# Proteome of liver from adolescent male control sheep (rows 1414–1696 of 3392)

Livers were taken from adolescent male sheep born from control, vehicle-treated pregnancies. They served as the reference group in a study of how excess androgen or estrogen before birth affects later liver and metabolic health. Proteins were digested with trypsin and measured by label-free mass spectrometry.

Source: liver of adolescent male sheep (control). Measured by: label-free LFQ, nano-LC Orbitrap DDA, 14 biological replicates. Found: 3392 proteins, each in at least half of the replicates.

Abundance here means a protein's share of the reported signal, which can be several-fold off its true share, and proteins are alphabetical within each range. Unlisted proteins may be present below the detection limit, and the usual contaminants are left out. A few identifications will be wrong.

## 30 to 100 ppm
gene	protein name	organism
A0A286ZT61	Mucin-2	Sus scrofa
ABCB11	ATP binding cassette subfamily B member 11	Bos taurus
AHNAK	AHNAK nucleoprotein	Bos taurus
AHSA1	Activator of HSP90 ATPase activity 1	Ovis aries
ALDH1L2	10-formyltetrahydrofolate dehydrogenase	Ovis aries
APOB	Apolipoprotein B	Bos taurus
ASS1	Argininosuccinate synthase	Bos taurus
ATAD3	ATPase family AAA domain-containing protein 3	Bos taurus
ATL2	Atlastin GTPase 2	Ovis aries
ATP6V1A	V-type proton ATPase catalytic subunit A	Bos taurus
BREH1	Carboxylic ester hydrolase	Bos taurus
CAPN1	Calpain 1 catalytic subunit	Capra hircus
CAPZA2	F-actin-capping protein subunit alpha-2	Bos taurus
CAVIN1	Caveolae associated protein 1	Bos taurus
CAVIN2	Caveolae associated protein 2	Ovis aries
CCDC47	PAT complex subunit CCDC47	Bos taurus
CGNL1	Cingulin like 1	Ovis aries
CLASP1	Cytoplasmic linker associated protein 1	Bos taurus
CNOT1	Uncharacterized protein	Bos taurus
CTNNA2	CTNNA2 protein	Bos taurus
DNM2	Dynamin-2	Bos taurus
EFTUD2	116 kDa U5 small nuclear ribonucleoprotein component	Bos taurus
EPB41	Erythrocyte membrane protein band 4.1	Ovis aries
EPB41L2	Erythrocyte membrane protein band 4.1 like 2	Ovis aries
EPS15	Epidermal growth factor receptor pathway substrate 15	Ovis aries
EWSR1	EWS RNA binding protein 1	Ovis aries
FAF2	FAS-associated factor 2	Bos taurus
FLAD1	FAD synthase	Ovis aries
GDA	Guanine deaminase	Ovis aries
H1FX	H1 histone family member X	Bos taurus
HARS1	Histidine--tRNA ligase, cytoplasmic	Bos taurus
HBB	Hemoglobin subunit beta	Bos taurus
HPGD	15-hydroxyprostaglandin dehydrogenase [NAD(+)]	Bos taurus
HRG	Histidine rich glycoprotein	Ovis aries
HSD17B6	Hydroxysteroid 17-beta dehydrogenase 6	Equus caballus
IARS	Isoleucyl-tRNA synthetase	Ovis aries
IFIT5	Interferon induced protein with tetratricopeptide repeats 5	Ovis aries
IQGAP2	IQ motif containing GTPase activating protein 2	Bos taurus
LDHA	L-lactate dehydrogenase A chain	Bos taurus
LGALS2	Galectin	Ovis aries
LGSN	Lengsin, lens protein with glutamine synthetase domain	Sus scrofa
LMAN2	LMAN2 protein	Bos taurus
LMNB1	Lamin B1	Sus scrofa
LNPEP	Uncharacterized protein	Sus scrofa
LOC101116756	Carboxylic ester hydrolase	Ovis aries
LRPAP1	LDL receptor related protein associated protein 1	Ovis aries
MAT2A	S-adenosylmethionine synthase	Sus scrofa
MESD	LRP chaperone MESD	Bos taurus
MGLL	Monoglyceride lipase	Ovis aries
MIA3	MIA family member 3, ER export factor	Ovis aries
NDUFA2	NADH dehydrogenase [ubiquinone] 1 alpha subcomplex subunit 2	Bos taurus
NDUFA3	NADH dehydrogenase [ubiquinone] 1 alpha subcomplex subunit 3	Bos taurus
NUCB2	Nucleobindin 2	Ovis aries
NUTF2	Nuclear transport factor 2	Bos taurus
OTUB1	Ubiquitin thioesterase	Bos taurus
PAFAH1B2	Platelet activating factor acetylhydrolase 1b catalytic subunit 2	Ovis aries
PCK1	Phosphoenolpyruvate carboxykinase 1	Ovis aries
PEPD	Peptidase D	Bos taurus
PHGDH	D-3-phosphoglycerate dehydrogenase	Bos taurus
PITRM1	Pitrilysin metallopeptidase 1	Ovis aries
PLEC	Plectin	Ovis aries
PMPCA	Peptidase, mitochondrial processing alpha subunit	Ovis aries
PPCS	Phosphopantothenoylcysteine synthetase	Ovis aries
PRKACA	cAMP-dependent protein kinase catalytic subunit alpha	Ovis aries
PRPS2	Uncharacterized protein	Sus scrofa
QARS	Glutaminyl-tRNA synthetase	Ovis aries
RAB5A	Ras-related protein Rab-5A	Bos taurus
RAC1	Ras-related C3 botulinum toxin substrate 1	Bos taurus
RIDA	2-iminobutanoate/2-iminopropanoate deaminase	Capra hircus
RPL19	Large ribosomal subunit protein eL19	Bos taurus
RPL35	Large ribosomal subunit protein uL29	Bos taurus
RPS25	Ribosomal protein S25	Equus caballus
RRBP1	Ribosome binding protein 1	Equus caballus
RTN4	Reticulon	Bos taurus
SCFD1	Sec1 family domain containing 1	Ovis aries
SCRN2	Secernin 2	Ovis aries
SCYE1	Aminoacyl tRNA synthetase complex interacting multifunctional protein 1	Bos taurus
SEC24A	Protein transport protein Sec24A	Bos taurus
SFXN3	Sideroflexin	Sus scrofa
SIRT5	NAD-dependent protein deacylase sirtuin-5, mitochondrial	Bos taurus
SLC25A12	SLC25A12 protein	Bos taurus
SLC25A5	ADP/ATP translocase 2-like protein	Equus caballus
SPTAN1	Spectrin alpha, non-erythrocytic 1	Equus caballus
SPTAN1	Spectrin alpha, non-erythrocytic 1	Ovis aries
SRP72	Signal recognition particle subunit SRP72	Bos taurus
SRPRB	SRP receptor beta subunit	Bos taurus
ST6GAL1	Beta-galactosamide alpha-2,6-sialyltranferase 1	Capra hircus
STAB2	Stabilin 2	Ovis aries
STT3A	Dolichyl-diphosphooligosaccharide--protein glycosyltransferase subunit STT3A	Bos taurus
THBS1	Thrombospondin 1	Ovis aries
TKFC	Triokinase/FMN cyclase	Bos taurus
TMED5	Transmembrane emp24 domain-containing protein 5	Bos taurus
TNPO1	Transportin-1	Bos taurus
TUBA1C	Tubulin alpha-1C chain	Bos taurus
UBTF	Upstream binding transcription factor, RNA polymerase I	Sus scrofa
USP14	Ubiquitin carboxyl-terminal hydrolase 14	Bos taurus
W5NXP3	Uncharacterized protein	Ovis aries
W5P1D6	Uncharacterized protein	Ovis aries
W5P6M0	Uncharacterized protein	Ovis aries
W5PBY5	Uncharacterized protein	Ovis aries
W5PD03	Uncharacterized protein	Ovis aries
YARS	Tyrosine--tRNA ligase	Ovis aries
YLPM1	YLP motif containing 1	Ovis aries

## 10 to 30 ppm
gene	description	matched species
A1BG	Alpha-1B-glycoprotein	Bos taurus
A2M	Alpha-2-macroglobulin	Bos taurus
ABLIM3	Actin binding LIM protein family member 3	Equus caballus
ACBD5	Acyl-CoA-binding domain-containing protein 5	Bos taurus
ACLY	ATP-citrate synthase	Ovis aries
ACSF3	Malonate--CoA ligase ACSF3, mitochondrial	Bos taurus
AKAP13	A-kinase anchoring protein 13	Ovis aries
AMBP	Alpha-1-microglobulin/bikunin precursor	Ovis aries
ANXA11	Annexin	Ovis aries
APOH	Apolipoprotein H	Ovis aries
ARFGAP3	ADP-ribosylation factor GTPase-activating protein 3	Bos taurus
ARSD	Arylsulfatase D	Ovis aries
ASRGL1	Asparaginase like 1	Ovis aries
ATP1B3	Sodium/potassium-transporting ATPase subunit beta	Ovis aries
ATP6V1B2	V-type proton ATPase subunit B, brain isoform	Bos taurus
AUP1	Ancient ubiquitous protein 1 isoform 2	Bos taurus
B2M	Beta-2-microglobulin	Ovis aries
BSG	Basigin	Bos taurus
C14orf166	RNA transcription, translation and transport factor protein	Sus scrofa
CARS	Cysteinyl-tRNA synthetase	Ovis aries
CDK5RAP3	CDK5 regulatory subunit associated protein 3	Ovis aries
CDV3	Uncharacterized protein	Bos taurus
CFI	Complement factor I	Ovis aries
CHCHD3	MICOS complex subunit	Ovis aries
CKAP5	Cytoskeleton associated protein 5	Ovis aries
CNPY4	Canopy FGF signaling regulator 4	Ovis aries
COL14A1	Collagen type XIV alpha 1 chain	Sus scrofa
COL6A1	Collagen type VI alpha 1 chain	Bos taurus
COPS3	COP9 signalosome complex subunit 3	Bos taurus
COPS6	COP9 signalosome complex subunit 6	Bos taurus
COQ9	Coenzyme Q9	Ovis aries
CORO1A	Coronin-1A	Bos taurus
CRK	V-crk sarcoma virus CT10 oncogene-like protein isoform a	Sus scrofa
CRP	Pentaxin	Ovis aries
CTBP1	C-terminal binding protein 1	Bos taurus
CTSV	Cathepsin L	Capra hircus
CUL5	Cullin 5	Bos taurus
CYFIP1	Cytoplasmic FMR1 interacting protein 1	Sus scrofa
CZIB	CXXC motif containing zinc binding protein	Bos taurus
DCAF11	DDB1- and CUL4-associated factor 11	Bos taurus
DDRGK1	DDRGK domain containing 1	Ovis aries
DERL1	Derlin-1	Bos taurus
DHRS11	Dehydrogenase/reductase SDR family member 11	Bos taurus
EIF3B	Eukaryotic translation initiation factor 3 subunit B	Bos taurus
EIF3F	Eukaryotic translation initiation factor 3 subunit F	Bos taurus
EIF5	Eukaryotic translation initiation factor 5	Ovis aries
ERGIC1	Endoplasmic reticulum-golgi intermediate compartment 1	Bos taurus
FAM213A	Family with sequence similarity 213 member A	Ovis aries
FARSA	Phenylalanyl-tRNA synthetase alpha subunit	Ovis aries
FECH	Ferrochelatase, mitochondrial	Bos taurus
FLNA	Uncharacterized protein	Bos taurus
FLNB	Filamin B	Sus scrofa
FN1	Fibronectin	Equus caballus
FN3KRP	Fructosamine 3 kinase related protein	Ovis aries
FSCN1	Fascin	Bos taurus
FUS	RNA-binding protein FUS	Bos taurus
G3BP1	Ras GTPase-activating protein-binding protein 1	Bos taurus
GAS2	Growth arrest specific 2	Sus scrofa
GMFB	Glia maturation factor beta	Bos taurus
GOLGB1	Golgin B1	Ovis aries
GSS	Glutathione synthetase	Ovis aries
H1-0	Histone H1.0	Bos taurus
HDHD2	Haloacid dehalogenase-like hydrolase domain-containing protein 2	Bos taurus
HEMK1	HemK methyltransferase family member 1	Sus scrofa
HMBS	Porphobilinogen deaminase	Sus scrofa
HNRNPUL2	Uncharacterized protein	Bos taurus
HSD17B8	Hydroxysteroid 17-beta dehydrogenase 8	Ovis aries
HUWE1	HECT, UBA and WWE domain containing 1, E3 ubiquitin protein ligase	Sus scrofa
I3LF41	Uncharacterized protein	Sus scrofa
ILF3	Interleukin enhancer binding factor 3	Bos taurus
IPO7	Importin 7	Bos taurus
KIAA0368		Ovis aries
KYAT3	Kynurenine aminotransferase 3	Ovis aries
LAMC1	Laminin subunit gamma 1	Bos taurus
LDAH	Lipid droplet associated hydrolase	Ovis aries
LETM1	Leucine zipper and EF-hand containing transmembrane protein 1	Ovis aries
LGALS1	Galectin-1	Ovis aries
LHPP	Phospholysine phosphohistidine inorganic pyrophosphate phosphatase	Bos taurus
LMNB2	Uncharacterized protein	Bos taurus
LOC101104482	Uncharacterized protein	Ovis aries
LOC101107809	Uncharacterized protein	Ovis aries
LOC101111215	Malignant T-cell-amplified sequence	Ovis aries
LOC101111247	Uncharacterized protein	Bos taurus
LOC101112304	Uncharacterized protein	Ovis aries
LOC101112384	Uncharacterized protein	Ovis aries
LOC101114239	Uncharacterized protein	Ovis aries
LOC101114586	Uncharacterized protein	Ovis aries
LOC101115694	Uncharacterized protein	Ovis aries
LOC101122400	Uncharacterized protein	Ovis aries
LRRK1	Uncharacterized protein	Bos taurus
LYPLA2	Lysophospholipase II	Bos taurus
LZIC	Leucine zipper and CTNNBIP1 domain containing	Bos taurus
MAT1A	S-adenosylmethionine synthase isoform type-1	Bos taurus
MAT2B	Methionine adenosyltransferase 2 subunit beta	Bos taurus
MBL2	Mannose binding lectin 2	Ovis aries
MEMO1	Mediator of cell motility 1	Equus caballus
MIX23	Protein MIX23	Bos taurus
MRI1	Methylthioribose-1-phosphate isomerase	Ovis aries
MVD	Diphosphomevalonate decarboxylase	Bos taurus
MVK	Mevalonate kinase	Bos taurus
MYBBP1A	MYB binding protein 1a	Bos taurus
MYL1	Myosin light chain 1/3, skeletal muscle isoform	Bos taurus
MYO5A	Myosin VA	Ovis aries
NAAA	N-acylethanolamine acid amidase	Bos taurus
NAGLU	N-acetyl-alpha-glucosaminidase	Ovis aries
NAPG	NSF attachment protein gamma	Ovis aries
NDUFAF7	Protein arginine methyltransferase NDUFAF7	Ovis aries
NDUFB4	NADH:ubiquinone oxidoreductase subunit B4	Ovis aries
NDUFC2	NADH dehydrogenase [ubiquinone] 1 subunit C2	Ovis aries
NDUFS4	NADH:ubiquinone oxidoreductase subunit S4	Ovis aries
NDUFS6	NADH dehydrogenase [ubiquinone] iron-sulfur protein 6, mitochondrial	Bos taurus
NDUFS7	NADH dehydrogenase [ubiquinone] iron-sulfur protein 7, mitochondrial	Bos taurus
NME1-1/NME1-2	Nucleoside diphosphate kinase A 1	Bos taurus
NONO	Non-POU domain containing octamer binding	Sus scrofa
NSF	Uncharacterized protein	Bos taurus
NSFL1C	NSFL1 cofactor p47	Bos taurus
NTAN1	N-terminal asparagine amidase	Bos taurus
NUP155	Nucleoporin 155	Bos taurus
OGN	Mimecan	Bos taurus
OLA-I	MHC class I antigen	Ovis aries
OPA1	OPA1, mitochondrial dynamin like GTPase	Sus scrofa
ORM1	Alpha-1-acid glycoprotein	Ovis aries
OSBP	Oxysterol-binding protein	Equus caballus
OSTC	Oligosaccharyltransferase complex subunit OSTC	Bos taurus
P02554	Tubulin beta chain	Sus scrofa
PA2G4	Uncharacterized protein	Ovis aries
PAPSS2	3-phosphoadenosine 5-phosphosulfate synthase 2	Sus scrofa
PARP1		Ovis aries
PARVA	Parvin alpha	Sus scrofa
PCMT1	Protein-L-isoaspartate(D-aspartate) O-methyltransferase	Bos taurus
PDXK	Pyridoxal kinase	Ovis aries
PDXP	Pyridoxal phosphatase	Ovis aries
PGM2	PGM2 protein	Bos taurus
PITPNB	Phosphatidylinositol transfer protein beta isoform	Bos taurus
PLA2G12B	Phospholipase A2 group XIIB	Bos taurus
PM20D2	Peptidase M20 domain containing 2	Ovis aries
POLDIP2	DNA polymerase delta interacting protein 2	Bos taurus
Q9XSM2	Tryptase-2	Ovis aries
RAB21	RAB21, member RAS oncogene family	Equus caballus
RBM14	RNA-binding protein 14	Bos taurus
RCN2	Reticulocalbin 2	Ovis aries
RMDN2	Regulator of microtubule dynamics 2	Ovis aries
RNASE4	Ribonuclease 4	Bos taurus
RPN1	Dolichyl-diphosphooligosaccharide--protein glycosyltransferase subunit 1	Sus scrofa
RRBP1	Uncharacterized protein	Sus scrofa
SBDS	Ribosome maturation protein SBDS	Bos taurus
SCCPDH	Saccharopine dehydrogenase-like oxidoreductase	Bos taurus
SEC24D	SEC24 homolog D, COPII coat complex component	Bos taurus
SEC61A1/SEC61A2	Protein transport protein Sec61 subunit alpha isoform 1	Bos taurus
SET	SET nuclear oncogene	Bos taurus
SF3B3	Splicing factor 3b subunit 3	Equus caballus
SGPL1	Sphingosine-1-phosphate lyase 1	Ovis aries
SIGLEC1	Sialic acid binding Ig like lectin 1	Bos taurus
SMPDL3A	Sphingomyelin phosphodiesterase acid like 3A	Ovis aries
SNTB1	Syntrophin beta 1	Bos taurus
SNX9	Sorting nexin 9	Ovis aries
SPCS2	Signal peptidase complex subunit 2-like protein	Equus caballus
SSB	Lupus La protein homolog	Bos taurus
STEAP3	STEAP3 metalloreductase	Ovis aries
STRAP	Serine/threonine kinase receptor associated protein	Equus caballus
TBL2	Transducin beta like 2	Ovis aries
TCEB2	Elongin B	Bos taurus
TECTA	Tectorin alpha	Sus scrofa
TFR2	Transferrin receptor 2	Ovis aries
TFRC	Transferrin receptor	Ovis aries
TMOD3	Tropomodulin 3	Ovis aries
TPR	Translocated promoter region, nuclear basket protein	Ovis aries
TXNL1	Uncharacterized protein	Sus scrofa
UBA6	Ubiquitin like modifier activating enzyme 6	Ovis aries
UCHL3	Ubiquitin carboxyl-terminal hydrolase isozyme L3	Bos taurus
UFL1	E3 UFM1-protein ligase 1	Bos taurus
UPF1	UPF1, RNA helicase and ATPase	Equus caballus
UQCRB	Cytochrome b-c1 complex subunit 7	Bos taurus
USP5	Ubiquitinyl hydrolase 1	Bos taurus
VBP1	Prefoldin subunit 3	Bos taurus
VIL1	Villin 1	Ovis aries
VKORC1	Vitamin K epoxide reductase complex subunit 1	Bos taurus
VPS26A	Vacuolar protein sorting-associated protein 26A	Bos taurus
W5QBT3	Glyceraldehyde-3-phosphate dehydrogenase	Ovis aries
XPNPEP1	Xaa-Pro aminopeptidase 1	Bos taurus